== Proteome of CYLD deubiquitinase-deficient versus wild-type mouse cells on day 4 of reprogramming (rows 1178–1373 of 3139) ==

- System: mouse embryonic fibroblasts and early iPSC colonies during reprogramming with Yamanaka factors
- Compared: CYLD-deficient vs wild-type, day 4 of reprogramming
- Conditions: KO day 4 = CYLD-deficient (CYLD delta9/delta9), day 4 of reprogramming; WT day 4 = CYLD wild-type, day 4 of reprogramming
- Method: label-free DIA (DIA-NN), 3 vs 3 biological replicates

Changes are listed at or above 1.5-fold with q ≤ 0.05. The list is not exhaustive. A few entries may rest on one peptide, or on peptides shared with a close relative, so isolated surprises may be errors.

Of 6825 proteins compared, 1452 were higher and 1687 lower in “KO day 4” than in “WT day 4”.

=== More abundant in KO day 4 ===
- Slc25a15, Mitochondrial ornithine transporter 1 [Q9WVD5] — 1.9x, q=0.0007
- Pomgnt2, Protein O-linked-mannose beta-1,4-N-acetylglucosaminyltransferase 2 [Q8BW41] — 1.9x, q=0.001
- Patz1, POZ (BTB) and AT hook-containing zinc finger 1 [Q5NBY9] — 1.9x, q=0.0004
- Sap30, Histone deacetylase complex subunit SAP30 [O88574] — 1.9x, q=6e-05
- Adar, Double-stranded RNA-specific adenosine deaminase [Q99MU3] — 1.9x, q=0.0003
- Cox4i1, Cytochrome c oxidase subunit 4 isoform 1, mitochondrial [P19783] — 1.9x, q=6e-05
- Mrps35, Small ribosomal subunit protein mS35 [Q8BJZ4] — 1.9x, q=0.0003
- Mccc2, Methylcrotonoyl-CoA carboxylase beta chain, mitochondrial [Q3ULD5] — 1.9x, q=0.002
- Mettl17, Ribosome assembly protein METTL17, mitochondrial [Q3U2U7] — 1.9x, q=0.008
- Ppan, Suppressor of SWI4 1 homolog [Q91YU8] — 1.8x, q=0.0003
- Xxylt1, Xyloside xylosyltransferase 1 [Q3U4G3] — 1.8x, q=0.02
- Cyc1, Cytochrome c1, heme protein, mitochondrial [Q9D0M3] — 1.8x, q=0.0003
- Ehmt1, Histone-lysine N-methyltransferase EHMT1 [Q5DW34] — 1.8x, q=0.0002
- Tmcc2, Transmembrane and coiled-coil domains protein 2 [Q80W04] — 1.8x, q=0.002
- Hmgcl, Hydroxymethylglutaryl-CoA lyase, mitochondrial [P38060] — 1.8x, q=0.005
- Cers2, Ceramide synthase 2 [Q924Z4] — 1.8x, q=0.0002
- Rbm28, RNA-binding protein 28 [Q8CGC6] — 1.8x, q=4e-05
- Zcchc7, Zinc finger CCHC domain-containing protein 7 [B1AX39] — 1.8x, q=0.0002
- Mrpl11, Large ribosomal subunit protein uL11m [Q9CQF0] — 1.8x, q=0.0001
- Dnajc19, Mitochondrial import inner membrane translocase subunit TIM14 [Q9CQV7] — 1.8x, q=0.001
- Gnptg, N-acetylglucosamine-1-phosphotransferase subunit gamma [Q6S5C2] — 1.8x, q=0.002
- Tbl3, Transducin beta-like protein 3 [Q8C4J7] — 1.8x, q=5e-05
- Tmem120a, Transmembrane protein 120A [Q8C1E7] — 1.8x, q=0.0002
- Aaas, Aladin [P58742] — 1.8x, q=7e-05
- Cebpz, CCAAT/enhancer-binding protein zeta [P53569] — 1.8x, q=5e-05
- Rab30, Ras-related protein Rab-30 [Q923S9] — 1.8x, q=0.03
- Rif1, Telomere-associated protein RIF1 [Q6PR54] — 1.8x, q=5e-05
- Prpf6, Pre-mRNA-processing factor 6 [Q91YR7] — 1.8x, q=0.0001
- Tmem168, Transmembrane protein 168 [Q91VX9] — 1.8x, q=0.002
- Bgn, Biglycan [P28653] — 1.8x, q=0.007
- Lmf1, Lipase maturation factor 1 [Q3U3R4] — 1.8x, q=0.004
- Itm2c, Integral membrane protein 2C [Q91VK4] — 1.8x, q=0.03
- Mrpl51, Large ribosomal subunit protein mL51 [Q9CPY1] — 1.8x, q=0.0005
- Fundc2, FUN14 domain-containing protein 2 [Q9D6K8] — 1.8x, q=0.0003
- Asph, Aspartyl/asparaginyl beta-hydroxylase [Q8BSY0] — 1.8x, q=0.0008
- Slc25a1, Tricarboxylate transport protein, mitochondrial [Q8JZU2] — 1.8x, q=0.005
- Col8a1, Collagen alpha-1(VIII) chain [Q00780] — 1.8x, q=0.002
- Nsd1, Histone-lysine N-methyltransferase, H3 lysine-36 specific [O88491] — 1.8x, q=0.009
- Ndufa1, NADH dehydrogenase [ubiquinone] 1 alpha subcomplex subunit 1 [O35683] — 1.8x, q=9e-05
- Ikzf5, Zinc finger protein Pegasus [Q8BU00] — 1.8x, q=0.02
- Eral1, GTPase Era, mitochondrial [Q9CZU4] — 1.8x, q=0.0004
- Wfs1, Wolframin [P56695] — 1.8x, q=0.0007
- Vkorc1, Vitamin K epoxide reductase complex subunit 1 [Q9CRC0] — 1.8x, q=0.001
- Rrp15, RRP15-like protein [Q9CYX7] — 1.8x, q=5e-05
- Adam9, Disintegrin and metalloproteinase domain-containing protein 9 [Q61072] — 1.8x, q=4e-05
- Pcyox1, Prenylcysteine oxidase 1 [Q9CQF9] — 1.8x, q=0.0002
- Zdhhc6, Palmitoyltransferase ZDHHC6 [Q9CPV7] — 1.8x, q=0.003
- Suds3, Sin3 histone deacetylase corepressor complex component SDS3 [Q8BR65] — 1.8x, q=0.0007
- Nup205, Nucleoporin 205 [A0A0J9YUD5] — 1.8x, q=4e-05
- Fmc1, Protein FMC1 homolog [Q9CR13] — 1.8x, q=0.006
- Nup54, Nuclear pore complex protein Nup54 [Q8BTS4] — 1.8x, q=0.001
- Hdac2, Histone deacetylase 2 [P70288] — 1.8x, q=7e-05
- Nfyb, Nuclear transcription factor Y subunit beta [P63139] — 1.8x, q=0.009
- Ei24, Etoposide-induced protein 2.4 [Q61070] — 1.8x, q=0.001
- Mcfd2, Multiple coagulation factor deficiency protein 2 homolog [Q8K5B2] — 1.8x, q=0.0001
- Cmss1, Protein CMSS1 [Q9CZT6] — 1.8x, q=0.0001
- Slc25a17, Peroxisomal membrane protein PMP34 [O70579] — 1.8x, q=0.001
- Cox7a2l, Cytochrome c oxidase subunit 7A2-like, mitochondrial [Q61387] — 1.8x, q=8e-05
- Tfb1m, Dimethyladenosine transferase 1, mitochondrial [Q8JZM0] — 1.8x, q=0.008
- Nat10, RNA cytidine acetyltransferase [Q8K224] — 1.8x, q=0.0002
- Pnpla7/Pnpla6, Patatin-like phospholipase domain-containing protein 7 [A2AJ88] — 1.8x, q=0.01
- Utp14a, U3 small nucleolar RNA-associated protein 14 homolog A [Q640M1] — 1.8x, q=6e-05
- H2ac4/H2ac6/H2ac7/…, Histone H2A type 1-B [C0HKE1] — 1.8x, q=0.007
- Las1l, Ribosomal biogenesis protein LAS1L [A2BE28] — 1.8x, q=4e-05
- Phb1, Prohibitin 1 [P67778] — 1.8x, q=0.0007
- Smarca5, SWI/SNF-related matrix-associated actin-dependent regulator of chromatin subfamily A member 5 [Q91ZW3] — 1.8x, q=3e-05
- Cdkal1, Threonylcarbamoyladenosine tRNA methylthiotransferase [Q91WE6] — 1.8x, q=0.0002
- Ndufs1, NADH-ubiquinone oxidoreductase 75 kDa subunit, mitochondrial [Q91VD9] — 1.8x, q=0.0002
- Wdr43, WD repeat-containing protein 43 [Q6ZQL4] — 1.8x, q=5e-05
- Slc16a1, Monocarboxylate transporter 1 [P53986] — 1.8x, q=8e-05
- Galnt7, N-acetylgalactosaminyltransferase 7 [Q80VA0] — 1.8x, q=0.0008
- Uqcrc2, Cytochrome b-c1 complex subunit 2, mitochondrial [Q9DB77] — 1.8x, q=5e-05
- Manbal, Protein MANBAL [Q9D8X0] — 1.8x, q=0.02
- Ddx27, Probable ATP-dependent RNA helicase DDX27 [Q921N6] — 1.8x, q=0.0001
- Tmem245, Transmembrane protein 245 [B1AZA5] — 1.8x, q=0.0005
- Tmbim6, Bax inhibitor 1 [Q9D2C7] — 1.8x, q=0.03
- Bcl7b, B-cell CLL/lymphoma 7 protein family member B [Q921K9] — 1.8x, q=0.002
- Aph1a, Gamma-secretase subunit APH-1A [Q8BVF7] — 1.8x, q=0.01
- Slc31a1, High affinity copper uptake protein 1 [Q8K211] — 1.8x, q=0.001
- Ptgis, Prostacyclin synthase [O35074] — 1.8x, q=0.0002
- Pttg1ip, Pituitary tumor-transforming gene 1 protein-interacting protein [Q8R143] — 1.8x, q=0.001
- Pcyox1l, Prenylcysteine oxidase 1-like [Q8C7K6] — 1.8x, q=0.0002
- Mrpl58, Large ribosomal subunit protein mL62 [Q8R035] — 1.8x, q=9e-05
- Lias, Lipoyl synthase, mitochondrial [Q99M04] — 1.8x, q=0.001
- Helz2, 3'-5' exoribonuclease HELZ2 [E9QAM5] — 1.8x, q=0.006
- Tmed10, Transmembrane emp24 domain-containing protein 10 [Q9D1D4] — 1.8x, q=0.002
- Gadd45gip1, Large ribosomal subunit protein mL64 [Q9CR59] — 1.8x, q=0.003
- Prorp, Mitochondrial ribonuclease P catalytic subunit [Q8JZY4] — 1.8x, q=0.001
- H2ac21, Histone H2A type 2-B [Q64522] — 1.8x, q=0.0003
- Bub1, Mitotic checkpoint serine/threonine-protein kinase BUB1 [O08901] — 1.8x, q=0.04
- Ephb4, Ephrin type-B receptor 4 [P54761] — 1.8x, q=0.0004
- Ethe1, Persulfide dioxygenase ETHE1, mitochondrial [Q9DCM0] — 1.8x, q=0.0002
- Sdc1, Syndecan-1 [P18828] — 1.8x, q=0.0007
- Wdr3, WD repeat-containing protein 3 [Q8BHB4] — 1.8x, q=7e-05
- Anapc11, Anaphase-promoting complex subunit 11 [Q9CPX9] — 1.8x, q=0.009
- Sp3, Transcription factor Sp3 [O70494] — 1.8x, q=0.0002
- Nsun5, 28S rRNA (cytosine-C(5))-methyltransferase [Q8K4F6] — 1.8x, q=0.0001
- Cd55, Complement decay-accelerating factor, GPI-anchored [Q61475] — 1.8x, q=0.006

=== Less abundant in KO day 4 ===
- Pafah1b2, Platelet-activating factor acetylhydrolase IB subunit alpha2 [Q61206] — 2.2x, q=8e-05
- Eif5a/Eif5a2, Eukaryotic translation initiation factor 5A-1 [P63242] — 2.2x, q=0.0008
- Hck, Tyrosine-protein kinase HCK [P08103] — 2.2x, q=0.0005
- Lrrfip1, Leucine-rich repeat flightless-interacting protein 1 [Q3UZ39] — 2.2x, q=7e-05
- Kdm6b, Lysine-specific demethylase 6B [Q5NCY0] — 2.2x, q=0.0002
- Ybx1, Y-box-binding protein 1 [P62960] — 2.2x, q=0.001
- Dync1li2, Cytoplasmic dynein 1 light intermediate chain 2 [Q6PDL0] — 2.2x, q=7e-05
- Rps29, Small ribosomal subunit protein uS14 [P62274] — 2.2x, q=6e-05
- Cyp4f16, Cytochrome P450, family 4, subfamily f, polypeptide 37 [Q3V1F1] — 2.2x, q=0.003
- Aldh16a1, Aldehyde dehydrogenase family 16 member A1 [Q571I9] — 2.2x, q=0.006
- Set, Protein SET [Q9EQU5] — 2.2x, q=2e-05
- Ipo5, Importin-5 [Q8BKC5] — 2.2x, q=0.0001
- Smg5, Nonsense-mediated mRNA decay factor SMG5 [Q6ZPY2] — 2.2x, q=0.001
- Naca, Nascent polypeptide-associated complex subunit alpha, muscle-specific form [P70670] — 2.2x, q=0.0002
- Cops5, COP9 signalosome complex subunit 5 [O35864] — 2.2x, q=0.0002
- Dnpep, Aspartyl aminopeptidase [Q9Z2W0] — 2.2x, q=0.0001
- Bcar1, Breast cancer anti-estrogen resistance protein 1 [Q61140] — 2.2x, q=0.0005
- Tcea1, Transcription elongation factor A protein 1 [P10711] — 2.2x, q=2e-05
- Abitram, Protein Abitram [Q80ZQ9] — 2.2x, q=0.0007
- Thumpd1, THUMP domain-containing protein 1 [Q99J36] — 2.2x, q=2e-05
- Psmb7, Proteasome subunit beta type-7 [P70195] — 2.2x, q=3e-05
- Metap2, Methionine aminopeptidase 2 [O08663] — 2.2x, q=0.002
- Lmod1, Leiomodin-1 [Q8BVA4] — 2.2x, q=0.005
- Rpusd2, Pseudouridylate synthase RPUSD2 [Q149F1] — 2.2x, q=0.002
- Sh3bgrl2, SH3 domain-binding glutamic acid-rich-like protein 2 [Q8BG73] — 2.2x, q=0.0008
- Uchl3, Ubiquitin carboxyl-terminal hydrolase isozyme L3 [Q9JKB1] — 2.2x, q=0.0002
- Efhd2, EF-hand domain-containing protein D2 [Q9D8Y0] — 2.2x, q=0.0001
- Anxa3, Annexin A3 [O35639] — 2.2x, q=2e-05
- Stat5b, Signal transducer and activator of transcription 5B [P42232] — 2.2x, q=0.0008
- Ide, Insulin-degrading enzyme [Q9JHR7] — 2.2x, q=2e-05
- Tpmt, Thiopurine S-methyltransferase [O55060] — 2.2x, q=0.003
- Pmvk, Phosphomevalonate kinase [Q9D1G2] — 2.2x, q=5e-05
- Fasn, Fatty acid synthase [P19096] — 2.2x, q=3e-05
- Yars1, Tyrosine--tRNA ligase, cytoplasmic [Q91WQ3] — 2.2x, q=0.0002
- Palld, Palladin [Q9ET54] — 2.2x, q=3e-05
- Dgkz, Diacylglycerol kinase zeta [Q80UP3] — 2.2x, q=0.0002
- Hif1an, Hypoxia-inducible factor 1-alpha inhibitor [Q8BLR9] — 2.2x, q=0.0003
- Usp8, Ubiquitin carboxyl-terminal hydrolase 8 [Q80U87] — 2.2x, q=0.0002
- Aars1, Alanine--tRNA ligase, cytoplasmic [Q8BGQ7] — 2.2x, q=3e-05
- Uba2, SUMO-activating enzyme subunit 2 [Q9Z1F9] — 2.2x, q=2e-05
- Zpr1, Zinc finger protein ZPR1 [Q62384] — 2.2x, q=6e-05
- Gga1, ADP-ribosylation factor-binding protein GGA1 [Q8R0H9] — 2.2x, q=0.001
- Psmb6, Proteasome subunit beta type-6 [Q60692] — 2.2x, q=0.0004
- Mark4, MAP/microtubule affinity-regulating kinase 4 [Q8CIP4] — 2.2x, q=0.02
- Ube2q2, Ubiquitin-conjugating enzyme E2 Q2 [Q8K2Z8] — 2.2x, q=0.004
- Vasp, Vasodilator-stimulated phosphoprotein [P70460] — 2.2x, q=0.0002
- Mvd, Diphosphomevalonate decarboxylase [Q99JF5] — 2.1x, q=0.0001
- Dpysl3, Dihydropyrimidinase-related protein 3 [Q62188] — 2.1x, q=2e-05
- Prmt7, Protein arginine N-methyltransferase 7 [Q922X9] — 2.1x, q=6e-05
- Sh3bp1, SH3 domain-binding protein 1 [P55194] — 2.1x, q=4e-05
- Eef2, Elongation factor 2 [P58252] — 2.1x, q=5e-05
- Ccnd2, G1/S-specific cyclin-D2 [P30280] — 2.1x, q=0.01
- Inpp5b, Type II inositol 1,4,5-trisphosphate 5-phosphatase [Q8K337] — 2.1x, q=0.01
- Nhsl3, NHS-like protein 3 [A2A7S8] — 2.1x, q=0.002
- Spr, Sepiapterin reductase [Q64105] — 2.1x, q=2e-05
- Ubxn7, UBX domain-containing protein 7 [Q6P5G6] — 2.1x, q=0.0002
- Eif5, Eukaryotic translation initiation factor 5 [P59325] — 2.1x, q=3e-05
- Cthrc1, Collagen triple helix repeat-containing protein 1 [Q9D1D6] — 2.1x, q=0.0007
- Agfg1, Arf-GAP domain and FG repeat-containing protein 1 [Q8K2K6] — 2.1x, q=0.0002
- Ccs, Copper chaperone for superoxide dismutase [Q9WU84] — 2.1x, q=0.0001
- Fntb, Protein farnesyltransferase subunit beta [Q8K2I1] — 2.1x, q=0.001
- Filip1l, Filamin A-interacting protein 1-like [Q6P6L0] — 2.1x, q=0.0007
- Dck, Deoxycytidine kinase [P43346] — 2.1x, q=0.0007
- Limd1, LIM domain-containing protein 1 [Q9QXD8] — 2.1x, q=0.0005
- Ppp1r7, Protein phosphatase 1 regulatory subunit 7 [Q3UM45] — 2.1x, q=9e-05
- Stmn1/Stmn2, Stathmin [P54227] — 2.1x, q=4e-05
- Anxa1, Annexin A1 [P10107] — 2.1x, q=0.0001
- Epm2aip1, EPM2A-interacting protein 1 [Q8VEH5] — 2.1x, q=0.0002
- Galk2, N-acetylgalactosamine kinase [Q68FH4] — 2.1x, q=6e-05
- Ppp6r3, Serine/threonine-protein phosphatase 6 regulatory subunit 3 [Q922D4] — 2.1x, q=0.0002
- Ppp1r14a, Protein phosphatase 1 regulatory subunit 14A [Q91VC7] — 2.1x, q=0.002
- Mef2a, Myocyte-specific enhancer factor 2A [Q60929] — 2.1x, q=0.03
- Polr2m, DNA-directed RNA polymerase II subunit GRINL1A [Q6P6I6] — 2.1x, q=0.0006
- Ate1, Arginyl-tRNA--protein transferase 1 [Q9Z2A5] — 2.1x, q=0.0003
- Dpcd, Protein DPCD [Q8BPA8] — 2.1x, q=0.004
- Stxbp2, Syntaxin-binding protein 2 [Q64324] — 2.1x, q=0.002
- Ppp2r5a, Serine/threonine-protein phosphatase 2A 56 kDa regulatory subunit alpha isoform [Q6PD03] — 2.1x, q=0.0001
- Rnaseh2b, Ribonuclease H2 subunit B [Q80ZV0] — 2.1x, q=0.0002
- Gpalpp1, GPALPP motifs-containing protein 1 [Q69ZC8] — 2.1x, q=0.0002
- Ilkap, Integrin-linked kinase-associated serine/threonine phosphatase 2C [Q8R0F6] — 2.1x, q=5e-05
- Rabggtb, Geranylgeranyl transferase type-2 subunit beta [P53612] — 2.1x, q=4e-05
- Slk, STE20-like serine/threonine-protein kinase [O54988] — 2.1x, q=2e-05
- Rnpep, Aminopeptidase B [Q8VCT3] — 2.1x, q=0.0001
- Tom1l1, TOM1-like protein 1 [Q923U0] — 2.1x, q=0.0001
- Arcn1, Coatomer subunit delta [Q5XJY5] — 2.1x, q=4e-05
- Etf1, Eukaryotic peptide chain release factor subunit 1 [Q8BWY3] — 2.1x, q=0.0002
- Bin1, Myc box-dependent-interacting protein 1 [O08539] — 2.1x, q=2e-05
- Asap2, Arf-GAP with SH3 domain, ANK repeat and PH domain-containing protein 2 [Q7SIG6] — 2.1x, q=0.0007
- Arhgef25, Rho guanine nucleotide exchange factor 25 [Q9CWR0] — 2.1x, q=0.002
- Def6, Differentially expressed in FDCP 6 [Q8C2K1] — 2.1x, q=6e-05
- Nub1, NEDD8 ultimate buster 1 [P54729] — 2.1x, q=3e-05
- Spart, Spartin [Q8R1X6] — 2.1x, q=3e-05
- Eml3, Echinoderm microtubule-associated protein-like 3 [Q8VC03] — 2.1x, q=0.007
- Ubap2l, Ubiquitin-associated protein 2-like [Q80X50] — 2.1x, q=3e-05
- Psma2, Proteasome subunit alpha type-2 [P49722] — 2.1x, q=0.0002
- Ahsa1, Activator of 90 kDa heat shock protein ATPase homolog 1 [Q8BK64] — 2.1x, q=5e-05
- Ppcs, Phosphopantothenate--cysteine ligase [Q8VDG5] — 2.1x, q=0.002
- Sec23b, Protein transport protein Sec23B [Q9D662] — 2.1x, q=3e-05